Title: beta-lactamase domain protein (HVO_1513) in Haloferax volcanii

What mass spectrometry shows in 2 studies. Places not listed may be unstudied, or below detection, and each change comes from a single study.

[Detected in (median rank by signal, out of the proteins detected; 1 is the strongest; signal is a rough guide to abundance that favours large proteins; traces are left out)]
• cultured cells [no. 860 of 2200 (1 study)]

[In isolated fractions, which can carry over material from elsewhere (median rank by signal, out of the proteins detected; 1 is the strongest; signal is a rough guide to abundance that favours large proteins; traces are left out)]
• cultured cells, membranes [no. 420 of 2200 (1 study)]
• cultured cells, soluble fraction [no. 650 of 2200 (1 study)]